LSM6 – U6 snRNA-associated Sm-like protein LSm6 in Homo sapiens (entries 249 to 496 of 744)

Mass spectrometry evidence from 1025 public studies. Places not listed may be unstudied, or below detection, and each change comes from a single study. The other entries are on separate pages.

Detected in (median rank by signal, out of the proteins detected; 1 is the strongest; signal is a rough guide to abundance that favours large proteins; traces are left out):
* Huh7 cells (Homo sapiens with SARS coronavirus) | no. 1800 of 6500 (1 study)
* patient-derived glioblastoma cells | no. 1400 of 4100 (1 study)
* Ramos cells | no. 1600 of 5400 (4 studies, 1200 to 2300)
* melanoma tumor | no. 1200 of 2700 (1 study)
* A549-ACE2 cells (Homo sapiens with Severe acute respiratory syndrome coronavirus 2) | no. 1700 of 5700 (3 studies, 1700 to 3300)
* NT2-D1 cells | no. 1600 of 4800 (1 study)
* UM-UC-3 cells | no. 1600 of 5200 (1 study)
* induced hepatocytes | no. 1700 of 5900 (1 study)
* HPDE cells | no. 1100 of 2500 (1 study)
* astrocytes (Homo sapiens with Severe acute respiratory syndrome coronavirus 2) | no. 1700 of 5600 (1 study)
* Capan-2 cells | no. 1400 of 3700 (2 studies, 1200 to 1600)
* DAOY cells | no. 1800 of 5900 (2 studies, 1000 to 2500)
* Calu-3 cells | no. 2000 of 7400 (2 studies, 1600 to 2400)
* Huh7 cells (Homo sapiens with Severe acute respiratory syndrome coronavirus 2) | no. 1800 of 5900 (2 studies, 1500 to 2000)
* CD8+ CAR-T cells | no. 1800 of 6400 (1 study)
* OCI-AML3 cells | no. 1500 of 4300 (3 studies, 630 to 2200)
* HGEK-16 gingival keratinocytes (Homo sapiens with Aggregatibacter actinomycetemcomitans) | no. 1300 of 3300 (1 study)
* mature monocyte-derived dendritic cells (Homo sapiens with human herpesvirus 2) | no. 1400 of 3800 (1 study)
* monocyte-derived mature dendritic cells | no. 1400 of 3900 (1 study)
* ReN-derived astrocytes | no. 1100 of 2300 (1 study)
* HSMM-C3 cells | no. 1500 of 4100 (1 study)
* LNCaP cells | no. 1800 of 6000 (5 studies, 810 to 2100)
* colon goblet cells | no. 1900 of 6800 (1 study)
* pancreatic neuroendocrine neoplasm | no. 1900 of 7000 (1 study)
* monocyte-derived macrophages | no. 1800 of 5800 (4 studies, 1200 to 3700)
* monocyte-derived mature dendritic cells (Homo sapiens with Human alphaherpesvirus 1) | no. 1400 of 3900 (1 study)
* HPAF-II cells | no. 1600 of 4900 (1 study)
* Expi293F cells | no. 1400 of 3400 (1 study)
* THP-1 cells (Homo sapiens with Mycobacterium marinum) | no. 1300 of 3100 (1 study)
* HMy2.C1R cells | no. 2100 of 7700 (1 study)
* SNU-387 cells | no. 1900 of 6300 (2 studies, 790 to 2900)
* A549-ACE2 cells | no. 1800 of 5700 (3 studies, 1700 to 3300)
* MIA PaCa-2 cells | no. 1700 of 5200 (9 studies, middle half 1600 to 2100)
* cancer-associated fibroblasts | no. 1900 of 6700 (2 studies, 1700 to 2100)
* A549 cells (Homo sapiens with Influenza A virus) | no. 2000 of 7100 (4 studies, 1500 to 3300)
* HCT-15 cells | no. 1800 of 5900 (2 studies, 800 to 2800)
* PL45 cells | no. 1200 of 2500 (1 study)
* stem cell-derived cerebral organoids | no. 1800 of 5600 (1 study)
* HGEK-16 gingival keratinocytes (Homo sapiens with Aggregatibacter aphrophilus) | no. 1400 of 3300 (1 study)
* blood neutrophils | no. 1400 of 3500 (10 studies, middle half 1000 to 1600)
* H1944 cells | no. 1200 of 2700 (1 study)
* IGROV1 cells | no. 1700 of 5200 (1 study)
* RCC4 cells | no. 1900 of 6300 (1 study)
* T47D cells | no. 1600 of 4800 (5 studies, 420 to 2100)
* pancreatic stellate cells | no. 1300 of 2800 (2 studies, 840 to 1700)
* PANC-1 and stellate cell co-culture | no. 1100 of 2200 (1 study)
* HaCaT cells (Homo sapiens with Human alphaherpesvirus 1) | no. 1800 of 5800 (1 study)
* DKFZ-BT40 cells | no. 1800 of 5600 (1 study)
* MM6 cells | no. 1800 of 5900 (1 study)
* KMS-34 cells | no. 1600 of 4700 (1 study)
* DLD-1 cells | no. 1600 of 4600 (7 studies, 1200 to 2800)
* colorectal tumor | no. 1700 of 5100 (4 studies, 1000 to 3400)
* pericytes (Homo sapiens with Human immunodeficiency virus 1 with Severe acute respiratory syndrome coronavirus 2) | no. 1900 of 6500 (1 study)
* SW1990 cells | no. 2000 of 7000 (1 study)
* neuroblastoma cells | no. 1500 of 3800 (1 study)
* synovial fibroblasts | no. 1500 of 4100 (2 studies, 1000 to 2100)
* SK-N-BE(2) cells (Homo sapiens with Human alphaherpesvirus 3) | no. 1800 of 5600 (1 study)
* LS174T cells | no. 1700 of 4700 (2 studies, 1400 to 1900)
* glioblastoma cells | no. 2000 of 6800 (4 studies, 1000 to 3500)
* OVCAR-3 cells | no. 2300 of 8700 (2 studies, 1600 to 3000)
* SET-2 cells | no. 1900 of 5900 (1 study)
* bone marrow mesenchymal stem cells | no. 1800 of 5500 (2 studies)
* HaCaT cells | no. 1700 of 4900 (6 studies, 1300 to 2900)
* ERα-CALUX cells | no. 1700 of 4700 (1 study)
* cortical organoids | no. 1700 of 4900 (4 studies, 710 to 2400)
* intrahepatic cholangiocarcinoma cell lines | no. 1300 of 2700 (1 study)
* OCI-AML5 cells | no. 1900 of 5900 (1 study)
* 2102Ep cells | no. 1400 of 3200 (1 study)
* U2OS cells | no. 1800 of 5000 (15 studies, middle half 1200 to 2300)
* Panc-1 cells | no. 1900 of 5900 (6 studies, 1100 to 3000)
* PSN1 cells | no. 2400 of 8900 (1 study)
* T24 cells | no. 1600 of 4400 (4 studies, 940 to 3800)
* dermal fibroblasts | no. 1900 of 5800 (7 studies, 1100 to 3100)
* NB1 cells | no. 2300 of 8300 (2 studies, 1600 to 3000)
* RKO cells | no. 1800 of 5200 (9 studies, middle half 1500 to 1900)
* brain microvascular endothelial cells | no. 1800 of 4900 (5 studies, 950 to 2000)
* tumor pericytes | no. 1900 of 5600 (1 study)
* myotubes | no. 1500 of 3500 (2 studies, 1000 to 2000)
* iPS cells | no. 1600 of 3800 (4 studies, 1100 to 1900)
* adrenal gland | no. 2100 of 6900 (2 studies, 1500 to 2700)
* Kasumi-1 cells | no. 1700 of 4500 (3 studies, 1600 to 1800)
* tear fluid | no. 1400 of 3100 (4 studies, 880 to 2200)
* HSC-6 cells | no. 1400 of 3200 (1 study)
* cancer cell lines | no. 2100 of 6900 (2 studies, 1800 to 2500)
* HK-2 cells (Homo sapiens with Severe acute respiratory syndrome coronavirus 2) | no. 1700 of 4300 (1 study)
* HGEK-16 gingival keratinocytes (Homo sapiens with Aggregatibacter aphrophilus with Aggregatibacter actinomycetemcomitans) | no. 1500 of 3300 (1 study)
* SIG-M5 cells | no. 1900 of 5800 (1 study)
* HMC3 cells | no. 2300 of 8100 (2 studies, 1800 to 2800)
* NIH:OVCAR-3 cells | no. 1800 of 4900 (1 study)
* sputum | no. 1300 of 2600 (1 study)
* MDA-MB-436 cells | no. 1000 of 1600 (1 study)
* iPSC-derived neuronal cells | no. 2200 of 7600 (1 study)
* aortic valve | no. 1600 of 3800 (1 study)
* fibroblasts | no. 2100 of 6800 (5 studies, 920 to 4100)
* placental villi (Homo sapiens with Zika virus) | no. 1500 of 3200 (1 study)
* anterior lens capsule | no. 1900 of 5500 (1 study)
* A1847 cells | no. 1700 of 4400 (1 study)
* lung tumor | no. 2100 of 6600 (3 studies, 1300 to 2400)
* peripheral blood leukocytes | no. 1600 of 4100 (1 study)
* RPE1 cells | no. 1700 of 4600 (3 studies, 1600 to 2000)
* thymus | no. 1400 of 3100 (1 study)
* SUM159PT cells | no. 1900 of 5600 (5 studies, 460 to 3400)
* meninges | no. 1400 of 3100 (1 study)
* skin mast cells | no. 1400 of 2900 (1 study)
* RS4;11 cells | no. 2000 of 5800 (1 study)
* primary hepatocytes | no. 1900 of 5400 (2 studies, 1800 to 2000)
* VCaP cells | no. 2100 of 6300 (2 studies, 1900 to 2200)
* NCI-H23 cells | no. 2000 of 6100 (2 studies, 1600 to 2600)
* enteroids | no. 2100 of 6300 (1 study)
* neutrophils | no. 1500 of 3200 (3 studies, 1100 to 1800)
* honeycomb cyst airway | no. 1600 of 3500 (1 study)
* HFF-1 cells | no. 1900 of 5400 (3 studies, 1400 to 2200)
* Caco-2 cells | no. 1900 of 5200 (5 studies, 1100 to 3500)
* OV81.2 cells | no. 2200 of 7200 (1 study)
* liver spheroids | no. 2000 of 5900 (1 study)
* BPH1 cells | no. 1100 of 1600 (1 study)
* iPSC-derived macrophages | no. 1900 of 5300 (3 studies, 1700 to 2200)
* frontal lobe | no. 1400 of 3000 (1 study)
* CuFi-5 cells | no. 1600 of 3700 (1 study)
* CD8+ T cells | no. 1300 of 2400 (2 studies, 1200 to 1400)
* HFFF2 cells (Homo sapiens with Human betaherpesvirus 5) | no. 2200 of 6800 (1 study)
* NCI-H2030 cells | no. 2000 of 5600 (2 studies, 1400 to 2600)
* cultured cancer cells | no. 2500 of 8300 (1 study)
* AML blasts | no. 2000 of 5800 (2 studies, 1500 to 2600)
* HFF-1 cells (Homo sapiens with Human betaherpesvirus 5) | no. 1900 of 5100 (1 study)
* A375 cells | no. 2100 of 6000 (13 studies, middle half 1700 to 2700)
* coronary artery smooth muscle cells | no. 1600 of 3600 (2 studies, 1600 to 1700)
* thoracic aorta | no. 2200 of 6800 (1 study)
* PLB-985 cells | no. 2100 of 5900 (1 study)
* A431/CCKBR cells | no. 1600 of 3500 (1 study)
* dermal lymphatic endothelial cells | no. 1800 of 4600 (1 study)
* sperm | no. 1800 of 4500 (4 studies, 1000 to 3400)
* peripheral blood mononuclear cells | no. 2100 of 6300 (3 studies, 550 to 3000)
* motor cortex | no. 1500 of 3000 (1 study)
* MelJuSo cells | no. 1900 of 5000 (2 studies, 1800 to 2000)
* exocrine pancreas parenchyma | no. 1300 of 2500 (1 study)
* intermediate monocytes | no. 1700 of 4100 (1 study)
* U937 cells | no. 2000 of 5400 (6 studies, 1400 to 2800)
* MEG-01 cells | no. 2300 of 7300 (2 studies, 1200 to 3400)
* ARPE-19 cells | no. 2200 of 6600 (2 studies, 1300 to 3100)
* Caco-2 cells (Homo sapiens with Severe acute respiratory syndrome coronavirus 2) | no. 1900 of 5100 (4 studies, 1500 to 3300)
* mesenchymal stem cells | no. 2400 of 7500 (1 study)
* WM239A cells | no. 2300 of 7200 (1 study)
* placental villi | no. 1600 of 3200 (1 study)
* astrocytes | no. 1700 of 4000 (3 studies, 1000 to 1900)
* mature monocyte-derived dendritic cells | no. 1700 of 3800 (1 study)
* ML-2 cells | no. 2100 of 5800 (1 study)
* UT-7 cells | no. 2100 of 5900 (1 study)
* myoblasts | no. 1400 of 2700 (2 studies, 1100 to 1800)
* thyroid gland | no. 1800 of 4100 (2 studies, 1100 to 2400)
* BT-20 cells | no. 2200 of 6000 (2 studies, 560 to 3800)
* breast cell lines | no. 1400 of 2300 (1 study)
* iPSC-derived myoblasts | no. 2100 of 5700 (1 study)
* KM12C cells | no. 2300 of 6800 (1 study)
* HGEK-16 gingival keratinocytes | no. 1600 of 3100 (1 study)
* MEL202 R625G-DEG cells | no. 2500 of 7900 (1 study)
* colon cancer cells | no. 2200 of 6100 (1 study)
* KG-1a cells | no. 2200 of 6000 (1 study)
* mature monocyte-derived dendritic cells (Homo sapiens with human herpesvirus 1) | no. 1700 of 3800 (1 study)
* pericytes | no. 2300 of 6500 (1 study)
* H4 neuroglioma cells | no. 1700 of 3500 (1 study)
* OVSAHO cells | no. 2000 of 5000 (1 study)
* osteoblasts | no. 2400 of 7100 (1 study)
* SCC61 cells | no. 1600 of 3300 (1 study)
* AsPC-1 cells | no. 1900 of 4600 (2 studies, 1000 to 2800)
* BJ-5ta cells | no. 2300 of 6400 (1 study)
* SK-N-SH cells (Homo sapiens with Japanese encephalitis virus) | no. 1600 of 3200 (1 study)
* colon | no. 1900 of 4400 (6 studies, 1500 to 2600)
* peripheral blood leukemia cells | no. 2100 of 5600 (3 studies, 1800 to 2300)
* cardiac organoids | no. 2100 of 5200 (2 studies, 1900 to 2300)
* KURAMOCHI cells | no. 2000 of 5100 (1 study)
* Hs 578T cells | no. 2100 of 5600 (2 studies, 1300 to 2900)
* SK-N-SH cells | no. 1600 of 3300 (1 study)
* infrarenal aorta | no. 1400 of 2300 (1 study)
* interventricular septum | no. 2100 of 5400 (1 study)
* RPTEC/TERT1 cells | no. 1700 of 3300 (2 studies, 1400 to 1900)
* 1BR3-hTERT cells | no. 2500 of 7400 (1 study)
* Mono-Mac-6 cells | no. 2200 of 6000 (1 study)
* SUIT-2 cells | no. 1400 of 2300 (2 studies)
* NB4 cells | no. 2000 of 4900 (2 studies)
* monocytes | no. 1600 of 3000 (3 studies, 1500 to 2400)
* SK-N-SH cells (Homo sapiens with West Nile virus) | no. 1600 of 3200 (1 study)
* blastocyst | no. 2200 of 5800 (1 study)
* adipose tissue mast cells | no. 1600 of 3000 (1 study)
* MKL-1 cells (Homo sapiens with Merkel cell polyomavirus) | no. 1800 of 3900 (1 study)
* OVCAR-8 cells | no. 2300 of 6000 (1 study)
* Hep3B2.1-7 cells | no. 2400 of 6600 (1 study)
* pancreas | no. 2300 of 6200 (3 studies, 880 to 3100)
* BxPC-3 cells | no. 1400 of 2400 (1 study)
* intestinal organoid monolayers (Homo sapiens with microbial community) | no. 2300 of 6300 (1 study)
* mitral valve | no. 1600 of 3000 (1 study)
* H226 cells | no. 1600 of 3100 (1 study)
* Calu-3 cells (Homo sapiens with Severe acute respiratory syndrome coronavirus 2) | no. 2500 of 7400 (3 studies, 1400 to 3100)
* fibroblasts (Homo sapiens with Human betaherpesvirus 5) | no. 2400 of 6900 (1 study)
* OMM2.5 cells | no. 1700 of 3400 (1 study)
* Huh-7 Lunet cells | no. 1500 of 2700 (1 study)
* B-ALL cells | no. 1300 of 1800 (1 study)
* iPSC-derived cardiac cells | no. 2400 of 6800 (1 study)
* A549 cells | no. 2500 of 7100 (20 studies, middle half 2000 to 3600)
* JJN-3 cells | no. 2700 of 8400 (1 study)
* OV231 cells | no. 2500 of 7200 (1 study)
* HepaRG cells | no. 1500 of 2400 (1 study)
* cervical squamous cell carcinoma cells | no. 2400 of 6300 (1 study)
* CFPAC-1 cells | no. 1400 of 2300 (1 study)
* DKFZ-BT66 cells | no. 2300 of 5700 (1 study)
* pluripotent stem cell-derived neurons | no. 1900 of 4100 (1 study)
* breast | no. 2400 of 6600 (2 studies, 2100 to 2800)
* HFFF2 cells | no. 2500 of 6700 (1 study)
* bone marrow mesenchymal stromal cells | no. 2100 of 4800 (2 studies, 1900 to 2300)
* Ewing sarcoma cells | no. 2600 of 7300 (1 study)
* keratinocytes | no. 1900 of 4000 (5 studies, 1200 to 3000)
* mesangial cells | no. 2500 of 6800 (1 study)
* HT-1080 cells | no. 2200 of 5000 (5 studies, 1100 to 2400)
* skin-derived mast cells | no. 2000 of 4100 (1 study)
* U-87 MG cells | no. 2600 of 7400 (3 studies, 1500 to 4800)
* Caki-2 cells | no. 1800 of 3300 (1 study)
* BT40 cells | no. 2100 of 4600 (1 study)
* HMEC-1 cells | no. 1800 of 3300 (1 study)
* AC16 cells (Homo sapiens with Severe acute respiratory syndrome coronavirus 2) | no. 2000 of 4400 (1 study)
* RMG-1 cells | no. 1600 of 2500 (1 study)
* high-grade glioma | no. 1800 of 3500 (2 studies, 1300 to 2400)
* SK-N-SH cells (Homo sapiens with Severe acute respiratory syndrome coronavirus 2) | no. 2100 of 4600 (1 study)
* RH36 cells | no. 2000 of 4300 (1 study)
* NALM-6 cells | no. 2800 of 8100 (1 study)
* T-REx-293 cells | no. 2600 of 7100 (2 studies, 2300 to 3000)
* iPSC-derived neural cells | no. 2800 of 8300 (1 study)
* BeWo b30 cells | no. 2000 of 4000 (1 study)
* iPSC-derived astrocytes | no. 2600 of 6800 (4 studies, 2000 to 2700)
* Hs 766T cells | no. 1600 of 2700 (1 study)
* foreskin fibroblasts | no. 1700 of 3000 (3 studies, 1600 to 4100)
* granulosa cells | no. 1800 of 3400 (3 studies, 1300 to 1900)
* CaOV3 cells | no. 2300 of 5000 (1 study)
* A549 cells (Homo sapiens with Severe acute respiratory syndrome coronavirus 2) | no. 2100 of 4500 (3 studies, 2100 to 2400)
* N/TERT-1 keratinocytes | no. 2600 of 6900 (1 study)
* meningioma | no. 1500 of 2100 (1 study)
* lentoid bodies | no. 3000 of 8700 (1 study)
* OE19 cells | no. 1800 of 3200 (1 study)
* hTERT RPE-1 cells | no. 2800 of 7800 (2 studies, 2000 to 3700)
* U251 cells | no. 2400 of 5400 (3 studies, 820 to 2400)
* mammary epithelial and breast cancer cell lines | no. 2100 of 4300 (1 study)
* SK-MEL-28 cells | no. 2700 of 7000 (2 studies, 1300 to 4000)
* kidney | no. 1800 of 3000 (3 studies, 1200 to 1900)
* skin | no. 2300 of 5200 (3 studies, 2300 to 2600)
* N/TERT keratinocytes | no. 2200 of 4700 (1 study)
* prefrontal cortex | no. 2300 of 5100 (2 studies, 1100 to 3500)
* esophagus | no. 2500 of 5800 (3 studies, 2300 to 3600)
* kidney tubules | no. 2300 of 5000 (1 study)
* blood | no. 1900 of 3400 (1 study)